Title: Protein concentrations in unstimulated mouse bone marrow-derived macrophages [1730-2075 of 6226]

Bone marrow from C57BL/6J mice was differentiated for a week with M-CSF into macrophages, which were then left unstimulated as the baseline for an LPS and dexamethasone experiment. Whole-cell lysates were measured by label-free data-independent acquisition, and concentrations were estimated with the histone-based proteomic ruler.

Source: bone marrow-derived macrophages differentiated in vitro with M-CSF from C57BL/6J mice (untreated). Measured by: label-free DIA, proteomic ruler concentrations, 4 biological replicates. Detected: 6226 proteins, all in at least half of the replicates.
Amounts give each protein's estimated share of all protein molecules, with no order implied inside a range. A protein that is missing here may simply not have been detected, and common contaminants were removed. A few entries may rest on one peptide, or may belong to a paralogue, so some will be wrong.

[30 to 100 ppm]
Abraxas2 (BRISC complex subunit Abraxas 2) [Q3TCJ1]; Acad9 (Complex I assembly factor ACAD9, mitochondrial) [Q8JZN5]; Acbd3 (Golgi resident protein GCP60) [A0A0R4J079]; Acod1 (Cis-aconitate decarboxylase) [A0A0R4J027]; Acot2 (Acyl-coenzyme A thioesterase 2, mitochondrial) [Q9QYR9]; Adap2 (Arf-GAP with dual PH domain-containing protein 2) [Q8R2V5]; Adissp (Adipose-secreted signaling protein) [Q9D1K7]; Akr7a2 (Aflatoxin B1 aldehyde reductase member 2) [Q8CG76]; Aldh1l1 (Cytosolic 10-formyltetrahydrofolate dehydrogenase) [Q8R0Y6]; Ampd3 (AMP deaminase 3) [O08739]; Ap1s1 (AP-1 complex subunit sigma-1A) [P61967]; Ap3m2 (AP-3 complex subunit mu-2) [Q8R2R9]; Arfgap2 (ADP-ribosylation factor GTPase-activating protein 2) [Q99K28].
Arfip1 (Arfaptin-1) [G5E8V9]; Arhgef6 (Rho guanine nucleotide exchange factor 6) [Q8K4I3]; Arhgef7 (Rho guanine nucleotide exchange factor 7) [Q9ES28]; Arl11 (ADP-ribosylation factor-like protein 11) [Q6P3A9]; Arl2 (ADP-ribosylation factor-like protein 2) [Q9D0J4]; Arl6ip1 (ADP-ribosylation factor-like protein 6-interacting protein 1) [Q9JKW0]; Arsa (Arylsulfatase A) [P50428]; Asns (Asparagine synthetase [glutamine-hydrolyzing]) [Q61024]; Atp6v0d2 (V-type proton ATPase subunit d 2) [Q80SY3]; Brcc3 (Lys-63-specific deubiquitinase BRCC36) [P46737]; Caprin1 (Caprin-1) [Q60865]; Cbl (E3 ubiquitin-protein ligase CBL) [P22682]; Cbr4 (3-oxoacyl-[acyl-carrier-protein] reductase) [Q91VT4].
Ccdc93 (Coiled-coil domain-containing protein 93) [Q7TQK5]; Cd2ap (CD2-associated protein) [Q9JLQ0]; Cdk5 (Cyclin-dependent kinase 5) [P49615]; Cept1 (Choline/ethanolaminephosphotransferase 1) [Q8BGS7]; Cnp (2',3'-cyclic-nucleotide 3'-phosphodiesterase) [P16330]; Commd9 (COMM domain-containing protein 9) [Q8K2Q0]; Cops3 (COP9 signalosome complex subunit 3) [O88543]; Cops7a (COP9 signalosome complex subunit 7a) [Q9CZ04]; Cox7b (Cytochrome c oxidase subunit 7B, mitochondrial) [P56393]; Cpsf6 (Cleavage and polyadenylation specificity factor subunit 6) [H3BJW3]; Csde1 (Cold shock domain-containing protein E1) [Q91W50]; Ctnnd1 (Catenin delta-1) [P30999]; Cul1 (Cullin-1) [Q9WTX6].
Cxcl10 (C-X-C motif chemokine 10) [P17515]; Daglb (Diacylglycerol lipase-beta) [Q91WC9]; Dcakd (Dephospho-CoA kinase domain-containing protein) [Q8BHC4]; Dctn4 (Dynactin subunit 4) [Q8CBY8]; Dennd10 (DENN domain-containing protein 10) [Q9D8N2]; Dhrs3 (Short-chain dehydrogenase/reductase 3) [O88876]; Dhrs7b (Dehydrogenase/reductase SDR family member 7B) [Q99J47]; Dnajb4 (DnaJ homolog subfamily B member 4) [Q9D832]; Dnajc3 (DnaJ homolog subfamily C member 3) [Q91YW3]; Dnase1l1 (Deoxyribonuclease-1-like 1) [Q9D7J6]; Dock8 (Dedicator of cytokinesis protein 8) [Q8C147]; Dtx3l (E3 ubiquitin-protein ligase DTX3L) [Q3UIR3]; Dync1li2 (Cytoplasmic dynein 1 light intermediate chain 2) [Q6PDL0].
Dynlrb1 (Dynein light chain roadblock-type 1) [P62627]; Dynlt3 (Dynein light chain Tctex-type 3) [P56387]; Edf1 (Endothelial differentiation-related factor 1) [Q9JMG1]; Eef1e1 (Eukaryotic translation elongation factor 1 epsilon-1) [Q9D1M4]; Elmo2 (Engulfment and cell motility protein 2) [Q8BHL5]; Emc7 (Endoplasmic reticulum membrane protein complex subunit 7) [Q9EP72]; Emc8 (ER membrane protein complex subunit 8) [O70378]; Eml2 (Echinoderm microtubule-associated protein-like 2) [Q7TNG5]; Eps15 (Epidermal growth factor receptor substrate 15) [P42567]; Eps15l1 (Epidermal growth factor receptor substrate 15-like 1) [Q60902]; Erlec1 (Endoplasmic reticulum lectin 1) [Q8VEH8]; Fech (Ferrochelatase, mitochondrial) [P22315]; Flnb (Filamin-B) [Q80X90].
Fn1 (Fibronectin) [P11276]; G3bp2 (Ras GTPase-activating protein-binding protein 2) [P97379]; Gaa (Lysosomal alpha-glucosidase) [P70699]; Gdpd1 (Lysophospholipase D GDPD1) [Q9CRY7]; Gfpt1 (Glutamine--fructose-6-phosphate aminotransferase [isomerizing] 1) [P47856]; Ghitm (Growth hormone-inducible transmembrane protein) [Q91VC9]; Git2 (ARF GTPase-activating protein GIT2) [E9PVA6]; Gm16286 (Predicted gene 16286) [Q9CQX6]; Gmppa (Mannose-1-phosphate guanylyltransferase regulatory subunit alpha) [Q922H4]; Gmps (GMP synthase [glutamine-hydrolyzing]) [Q3THK7]; Gorasp2 (Golgi reassembly-stacking protein 2) [Q99JX3]; Gps1 (COP9 signalosome complex subunit 1) [G3UXW9]; Hdac1 (Histone deacetylase 1) [O09106].
Hnrnpll (Heterogeneous nuclear ribonucleoprotein L-like) [Q921F4]; Hnrnpr (Heterogeneous nuclear ribonucleoprotein R) [Q8VHM5]; Hnrnpul1 (Heterogeneous nuclear ribonucleoprotein U-like protein 1) [Q8VDM6]; Hsd17b8 ((3R)-3-hydroxyacyl-CoA dehydrogenase) [P50171]; Htra2 (Serine protease HTRA2, mitochondrial) [Q9JIY5]; Ifi35 (Interferon-induced 35 kDa protein homolog) [Q9D8C4]; Ifi47 (GTP-binding protein) [Q61635]; Igbp1 (Immunoglobulin-binding protein 1) [Q61249]; Inppl1 (Phosphatidylinositol 3,4,5-trisphosphate 5-phosphatase 2) [Q6P549]; Isoc2a (Isochorismatase domain-containing protein 2A) [P85094]; Ivd (Isovaleryl-CoA dehydrogenase, mitochondrial) [Q9JHI5]; Kpna3 (Importin subunit alpha-4) [O35344]; Lactb2 (Endoribonuclease LACTB2) [Q99KR3].
Lonp1 (Lon protease homolog, mitochondrial) [Q8CGK3]; Lpcat2 (Lysophosphatidylcholine acyltransferase 2) [Q8BYI6]; Lrpprc (Leucine-rich PPR motif-containing protein, mitochondrial) [Q6PB66]; Lsm8 (U6 snRNA-associated Sm-like protein LSm8) [Q6ZWM4]; Luc7l (Putative RNA-binding protein Luc7-like 1) [Q9CYI4]; Man2a1 (Alpha-mannosidase 2) [P27046]; Mavs (Mitochondrial antiviral-signaling protein) [Q8VCF0]; Mcm3 (DNA replication licensing factor MCM3) [P25206]; Mcm5 (DNA replication licensing factor MCM5) [P49718]; Mcm7 (DNA replication licensing factor MCM7) [Q61881]; Mrto4 (mRNA turnover protein 4 homolog) [Q9D0I8]; Mta2 (Metastasis-associated protein MTA2) [Q9R190]; Nadk (NAD kinase) [P58058].
Naxd (ATP-dependent (S)-NAD(P)H-hydrate dehydratase) [Q9CZ42]; Ncald (Neurocalcin-delta) [Q91X97]; Ndufa11 (NADH dehydrogenase [ubiquinone] 1 alpha subcomplex subunit 11) [Q9D8B4]; Ndufc2 (NADH dehydrogenase [ubiquinone] 1 subunit C2) [Q9CQ54]; Ndufs6 (NADH dehydrogenase [ubiquinone] iron-sulfur protein 6, mitochondrial) [P52503]; Ndufs7 (NADH dehydrogenase [ubiquinone] iron-sulfur protein 7, mitochondrial) [Q9DC70]; Nfkb2 (Nuclear factor NF-kappa-B p100 subunit) [Q9WTK5]; Nipsnap2 (Protein NipSnap homolog 2) [O55126]; Nmi (N-myc-interactor) [O35309]; Nrdc (Nardilysin) [Q8BHG1]; Nsun2 (RNA cytosine C(5)-methyltransferase NSUN2) [Q1HFZ0]; Nub1 (NEDD8 ultimate buster 1) [P54729]; Numb (Protein numb homolog) [Q9QZS3].
Nup93 (Nuclear pore complex protein Nup93) [Q8BJ71]; Oasl1 (2'-5'-oligoadenylate synthase-like protein 1) [Q8VI94]; Oxsr1 (Serine/threonine-protein kinase OSR1) [Q6P9R2]; Pabpn1 (Polyadenylate-binding protein 2) [Q8CCS6]; Pcbd2 (4a-hydroxytetrahydrobiopterin dehydratase) [A0A0R4J1R7]; Pctp (Phosphatidylcholine transfer protein) [Q5SV41]; Pdcl3 (Phosducin-like protein 3) [Q8BVF2]; Pdlim4 (PDZ and LIM domain protein 4) [P70271]; Pfas (Phosphoribosylformylglycinamidine synthase) [Q5SUR0]; Pgpep1 (Pyroglutamyl-peptidase 1) [Q9ESW8]; Pin4 (Peptidyl-prolyl cis-trans isomerase NIMA-interacting 4) [Q9CWW6]; Pitrm1 (Presequence protease, mitochondrial) [Q8K411]; Pkn1 (Serine/threonine-protein kinase N1) [P70268].
Plgrkt (Plasminogen receptor (KT)) [Q9D3P8]; Pmpca (Mitochondrial-processing peptidase subunit alpha) [Q9DC61]; Pofut1 (GDP-fucose protein O-fucosyltransferase 1) [Q91ZW2]; Pon2 (Serum paraoxonase/arylesterase 2) [Q62086]; Ppid (Peptidyl-prolyl cis-trans isomerase D) [Q9CR16]; Ppp1r8 (Nuclear inhibitor of protein phosphatase 1) [Q8R3G1]; Ppp3cb (Serine/threonine-protein phosphatase 2B catalytic subunit beta isoform) [P48453]; Ppp5c (Serine/threonine-protein phosphatase 5) [Q60676]; Ppt2 (Lysosomal thioesterase PPT2) [O35448]; Preb (Guanine nucleotide-exchange factor SEC12) [Q9WUQ2]; Prkaa1 (5'-AMP-activated protein kinase catalytic subunit alpha-1) [Q5EG47]; Prpsap1 (Phosphoribosyl pyrophosphate synthase-associated protein 1) [Q9D0M1]; Prrc1 (Protein PRRC1) [Q3UPH1].
Psmg3 (Proteasome assembly chaperone 3) [Q9CZH3]; Ptp4a2 (Protein tyrosine phosphatase type IVA 2) [O70274]; Purb (Transcriptional regulator protein Pur-beta) [O35295]; Pycr3 (Pyrroline-5-carboxylate reductase 3) [Q9DCC4]; Rab11fip5 (Rab11 family-interacting protein 5) [A0A0N4SW73]; Ranbp3 (Ran-binding protein 3) [Q9CT10]; S100a13 (Protein S100-A13) [P97352]; Scamp2 (Secretory carrier-associated membrane protein 2) [Q9ERN0]; Sec24c (Sec24-related gene family, member C (S. cerevisiae)) [G3X972]; Sf3a1 (Splicing factor 3A subunit 1) [Q8K4Z5]; Sf3a3 (Splicing factor 3A subunit 3) [Q9D554]; Sirpb1a (Signal-regulatory protein beta 1A) [A0A0A6YYP6]; Slfn5 (Schlafen family member 5) [Q8CBA2].
Smap (Small acidic protein) [Q9R0P4]; Smarcc2 (SWI/SNF complex subunit SMARCC2) [Q6PDG5]; Smu1 (WD40 repeat-containing protein SMU1) [Q3UKJ7]; Snrnp40 (U5 small nuclear ribonucleoprotein 40 kDa protein) [Q6PE01]; Snrpc (U1 small nuclear ribonucleoprotein C) [Q62241]; Snx27 (Sorting nexin-27) [Q3UHD6]; Srp68 (Signal recognition particle subunit SRP68) [Q8BMA6]; Srpra (Signal recognition particle receptor subunit alpha) [Q9DBG7]; Srrt (Serrate RNA effector molecule homolog) [Q99MR6]; Srsf9 (Serine/arginine-rich splicing factor 9) [Q9D0B0]; Ssr3 (Translocon-associated protein subunit gamma) [Q9DCF9]; Ssrp1 (FACT complex subunit SSRP1) [Q08943]; Stat3 (Signal transducer and activator of transcription 3) [P42227].
Stx8 (Syntaxin-8) [O88983]; Syap1 (Synapse-associated protein 1) [Q9D5V6]; Synj1 (Phosphoinositide 5-phosphatase) [D3Z656]; Themis2 (Protein THEMIS2) [Q91YX0]; Tial1 (Nucleolysin TIAR) [P70318]; Timm13 (Mitochondrial import inner membrane translocase subunit Tim13) [P62075]; Timm44 (Mitochondrial import inner membrane translocase subunit TIM44) [O35857]; Tmem205 (Transmembrane protein 205) [Q91XE8]; Tor3a (Torsin-3A) [Q9ER38]; Tradd (Tumor necrosis factor receptor type 1-associated DEATH domain protein) [Q3U0V2]; Tram1 (Translocating chain-associated membrane protein 1) [Q91V04]; Trap1 (Heat shock protein 75 kDa, mitochondrial) [Q9CQN1]; Trappc2l (Trafficking protein particle complex subunit 2-like protein) [Q9JME7].
Trappc3 (Trafficking protein particle complex subunit 3) [O55013]; Trpv2 (Transient receptor potential cation channel subfamily V member 2) [Q9WTR1]; Tsg101 (Tumor susceptibility gene 101 protein) [Q61187]; Tubb2a (Tubulin beta-2A chain) [Q7TMM9]; Uba7 (Ubiquitin-like modifier-activating enzyme 7) [Q9DBK7]; Ube2z (Ubiquitin-conjugating enzyme E2 Z) [Q3UE37]; Uchl3 (Ubiquitin carboxyl-terminal hydrolase isozyme L3) [Q9JKB1]; Vps26b (Vacuolar protein sorting-associated protein 26B) [Q8C0E2]; Vps36 (Vacuolar protein-sorting-associated protein 36) [Q91XD6]; Vps39 (Vam6/Vps39-like protein) [Q8R5L3]; Washc5 (WASH complex subunit 5) [Q8C2E7]; Wdr82 (WD repeat-containing protein 82) [Q8BFQ4].

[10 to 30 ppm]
Aacs (Acetoacetyl-CoA synthetase) [Q9D2R0]; Abcd1 (ATP-binding cassette sub-family D member 1) [P48410]; Acad8 (Isobutyryl-CoA dehydrogenase, mitochondrial) [Q9D7B6]; Acadsb (Short/branched chain specific acyl-CoA dehydrogenase, mitochondrial) [Q9DBL1]; Acat2 (Acetyl-CoA acetyltransferase, cytosolic) [Q8CAY6]; Actr10 (Actin-related protein 10) [Q9QZB7]; Agk (Acylglycerol kinase, mitochondrial) [Q9ESW4]; Aifm2 (Ferroptosis suppressor protein 1) [Q8BUE4]; Apmap (Adipocyte plasma membrane-associated protein) [Q9D7N9]; Atad1 (Outer mitochondrial transmembrane helix translocase) [Q9D5T0]; Babam2 (BRISC and BRCA1-A complex member 2) [Q8K3W0]; Bola2 (BolA-like protein 2) [Q8BGS2]; Bsg (Basigin) [P18572]; C3 (Complement C3) [P01027]; Cbx1 (Chromobox protein homolog 1) [P83917]; Cdc42se2 (CDC42 small effector protein 2) [Q8BGH7]; Clec12a (C-type lectin domain family 12 member A) [A0A0R4J0T2].
Cltb (Clathrin light chain B) [Q6IRU5]; Cnn2 (Calponin-2) [Q08093]; Commd8 (COMM domain-containing protein 8) [Q9CZG3]; Comtd1 (Catechol O-methyltransferase domain-containing protein 1) [Q8BIG7]; Coro2a (Coronin-2A) [Q8C0P5]; Csta2 (2010005H15Rik protein) [Q9D8D6]; Ctbp2 (C-terminal-binding protein 2) [Q91YZ2]; Cyp4f14 (Leukotriene-B4 omega-hydroxylase 3) [Q9EP75]; Dap (Death-associated protein 1) [Q91XC8]; Ddx39a (ATP-dependent RNA helicase DDX39A) [Q8VDW0]; Dglucy (D-glutamate cyclase, mitochondrial) [Q8BH86]; Drap1 (Dr1-associated corepressor) [Q9D6N5]; Eipr1 (EARP and GARP complex-interacting protein 1) [Q8K0G5]; Emc1 (ER membrane protein complex subunit 1) [Q8C7X2]; Emc3 (ER membrane protein complex subunit 3) [Q99KI3]; Enoph1 (Enolase-phosphatase E1) [Q8BGB7]; Entpd1 (Ectonucleoside triphosphate diphosphohydrolase 1) [P55772].
Esyt2 (Extended synaptotagmin-2) [Q3TZZ7]; Evi2b (Protein EVI2B) [Q8VD58]; Exoc4 (Exocyst complex component 4) [O35382]; Fam177a1 (Protein FAM177A1) [Q8BR63]; Fkbp15 (FK506-binding protein 15) [Q6P9Q6]; Gar1 (H/ACA ribonucleoprotein complex subunit 1) [Q9CY66]; Gas7 (Growth arrest-specific protein 7) [B1ATI9]; Gbp3 (Guanylate-binding protein 3) [Q61107]; Gga1 (ADP-ribosylation factor-binding protein GGA1) [Q8R0H9]; Gosr2 (Golgi SNAP receptor complex member 2) [O35166]; Grhpr (Glyoxylate reductase/hydroxypyruvate reductase) [Q91Z53]; Gsk3b (Glycogen synthase kinase-3 beta) [Q9WV60]; H2-T23 (H-2 class I histocompatibility antigen, D-37 alpha chain) [P06339]; Hdhd2 (Haloacid dehalogenase-like hydrolase domain-containing protein 2) [Q3UGR5]; Hint2 (Adenosine 5'-monophosphoramidase HINT2) [Q9D0S9]; Igf1 (Insulin-like growth factor I) [E9PU89]; Ipo7 (Importin-7) [Q9EPL8].
Irak4 (Interleukin-1 receptor-associated kinase 4) [Q8R4K2]; Irf2bp2 (Interferon regulatory factor 2-binding protein 2) [E9Q1P8]; Lactb (Serine beta-lactamase-like protein LACTB, mitochondrial) [Q9EP89]; Ldlrap1 (Low density lipoprotein receptor adapter protein 1) [Q8C142]; Letm1 (Mitochondrial proton/calcium exchanger protein) [Q9Z2I0]; Lima1 (LIM domain and actin-binding protein 1) [Q9ERG0]; Luc7l2 (Putative RNA-binding protein Luc7-like 2) [Q7TNC4]; Map2k4 (Dual specificity mitogen-activated protein kinase kinase 4) [P47809]; Mcm6 (DNA replication licensing factor MCM6) [P97311]; Mcu (Calcium uniporter protein, mitochondrial) [Q3UMR5]; Mdp1 (Magnesium-dependent phosphatase 1) [Q9D967]; Mecr (Enoyl-[acyl-carrier-protein] reductase, mitochondrial) [Q9DCS3]; Micos13 (MICOS complex subunit MIC13) [Q8R404]; Mogs (Mannosyl-oligosaccharide glucosidase) [Q80UM7]; Mri1 (Methylthioribose-1-phosphate isomerase) [Q9CQT1]; Mtarc2 (Mitochondrial amidoxime reducing component 2) [Q922Q1]; Mycbp (c-Myc-binding protein) [Q9EQS3].
Myl9 (Myosin regulatory light polypeptide 9) [Q9CQ19]; Myo18a (Unconventional myosin-XVIIIa) [Q9JMH9]; Myo9b (Unconventional myosin-IXb) [A0A1D5RLD1]; Naa10 (N-alpha-acetyltransferase 10) [Q3V4D5]; Naca (Nascent polypeptide-associated complex subunit alpha, muscle-specific form) [P70670]; Ndufb5 (NADH dehydrogenase [ubiquinone] 1 beta subcomplex subunit 5, mitochondrial) [Q9CQH3]; Ndufb7 (NADH dehydrogenase [ubiquinone] 1 beta subcomplex subunit 7) [Q9CR61]; Necap1 (Adaptin ear-binding coat-associated protein 1) [Q9CR95]; Nek9 (Serine/threonine-protein kinase Nek9) [Q8K1R7]; Nomo1 (BOS complex subunit NOMO1) [Q6GQT9]; Npepl1 (Probable aminopeptidase NPEPL1) [Q6NSR8]; Nup37 (Nucleoporin Nup37) [Q9CWU9]; Oas1a (2'-5'-oligoadenylate synthase 1A) [P11928]; Osbpl9 (Oxysterol-binding protein-related protein 9) [A2A8Z1]; Osgep (Probable tRNA N6-adenosine threonylcarbamoyltransferase) [A0A0R4J1Y3]; Pcca (Propionyl-CoA carboxylase alpha chain, mitochondrial) [Q91ZA3]; Pdlim2 (PDZ and LIM domain protein 2) [Q8R1G6].
Pigk (GPI-anchor transamidase) [Q9CXY9]; Pigs (GPI-anchor transamidase component PIGS) [Q6PD26]; Pml (Protein PML) [Q60953]; Ppih (Peptidyl-prolyl cis-trans isomerase) [A2BGI8]; Ppp1r2 (Protein phosphatase inhibitor 2) [Q9DCL8]; Ppp3ca (Protein phosphatase 3 catalytic subunit alpha) [P63328]; Prkaca (cAMP-dependent protein kinase catalytic subunit alpha) [P05132]; Prkag1 (5'-AMP-activated protein kinase subunit gamma-1) [O54950]; Prkar2a (Protein kinase, cAMP dependent regulatory, type II alpha) [Q8K1M3]; Prkra (Interferon-inducible double-stranded RNA-dependent protein kinase activator A) [Q9WTX2]; Prpsap2 (Phosphoribosyl pyrophosphate synthase-associated protein 2) [Q8R574]; Psmb5 (Proteasome subunit beta type-5) [O55234]; Pym1 (Partner of Y14 and mago) [Q8CHP5]; Q9D937 (Uncharacterized protein C11orf98 homolog); Rab11fip1 (Rab11 family-interacting protein 1) [E9Q8L9]; Rabggta (Geranylgeranyl transferase type-2 subunit alpha) [Q9JHK4]; Rae1 (mRNA export factor) [Q8C570].
Rbpj (Recombining binding protein suppressor of hairless) [P31266]; Ripk3 (Receptor-interacting serine/threonine-protein kinase 3) [Q9QZL0]; Rnf114 (E3 ubiquitin-protein ligase RNF114) [Q9ET26]; Rp2 (Protein XRP2) [Q9EPK2]; Rpa2 (Replication protein A 32 kDa subunit) [Q62193]; Rplp1 (Large ribosomal subunit protein P1) [P47955]; Rtn3 (Reticulon-3) [Q9ES97]; Rufy1 (RUN and FYVE domain-containing protein 1) [Q8BIJ7]; Sash3 (SAM and SH3 domain-containing protein 3) [Q8K352]; Sec24b (Sec24-related gene family, member B (S. cerevisiae)) [Q80ZX0]; Septin8 (Septin-8) [Q8CHH9]; Sgta (Small glutamine-rich tetratricopeptide repeat-containing protein alpha) [Q8BJU0]; Slk (STE20-like serine/threonine-protein kinase) [O54988]; Smap2 (Stromal membrane-associated protein 2) [Q7TN29]; Smarca5 (SWI/SNF-related matrix-associated actin-dependent regulator of chromatin subfamily A member 5) [Q91ZW3]; Spag9 (C-Jun-amino-terminal kinase-interacting protein 4) [Q58A65]; Spg21 (Maspardin) [Q9CQC8].
Sptan1 (Spectrin alpha chain, non-erythrocytic 1) [P16546]; Sptbn1 (Spectrin beta chain, non-erythrocytic 1) [Q62261]; Stat6 (Signal transducer and transcription activator 6) [P52633]; Sting1 (Stimulator of interferon genes protein) [Q3TBT3]; Stk25 (Serine/threonine-protein kinase 25) [Q9Z2W1]; Stt3b (Dolichyl-diphosphooligosaccharide--protein glycosyltransferase subunit STT3B) [Q3TDQ1]; Sumo2 (Small ubiquitin-related modifier 2) [P61957]; Sypl1 (Synaptophysin-like protein 1) [O09117]; Tamm41 (Phosphatidate cytidylyltransferase, mitochondrial) [Q3TUH1]; Tes (Testin) [Q3ULB1]; Tf (Serotransferrin) [Q921I1]; Thumpd1 (THUMP domain-containing protein 1) [Q99J36]; Tiprl (TIP41-like protein) [Q8BH58]; Tm9sf4 (Transmembrane 9 superfamily member 4) [Q8BH24]; Tmem160 (Transmembrane protein 160) [Q9D938]; Tmem256 (Transmembrane protein 256) [Q5F285]; Tomm70 (Mitochondrial import receptor subunit TOM70) [Q9CZW5].
Top1 (DNA topoisomerase 1) [Q04750]; Uba3 (NEDD8-activating enzyme E1 catalytic subunit) [Q8C878]; Uba5 (Ubiquitin-like modifier-activating enzyme 5) [Q8VE47]; Ubl5 (Ubiquitin-like protein 5) [Q9EPV8]; Ufd1 (Ubiquitin recognition factor in ER-associated degradation protein 1) [P70362]; Umps (Uridine 5'-monophosphate synthase) [P13439]; Urod (Uroporphyrinogen decarboxylase) [P70697]; Usp4 (Ubiquitin carboxyl-terminal hydrolase 4) [P35123]; Usp7 (Ubiquitin carboxyl-terminal hydrolase 7) [Q6A4J8]; Vkorc1 (Vitamin K epoxide reductase complex subunit 1) [Q9CRC0]; Vps28 (Vacuolar protein sorting-associated protein 28 homolog) [Q9D1C8]; Vps33a (Vacuolar protein sorting-associated protein 33A) [Q9D2N9]; Washc4 (WASH complex subunit 4) [Q3UMB9]; Wdfy2 (WD repeat and FYVE domain-containing protein 2) [Q8BUB4]; Zmpste24 (CAAX prenyl protease 1 homolog) [Q80W54]; Znf593 (Zinc finger protein 593) [Q9DB42].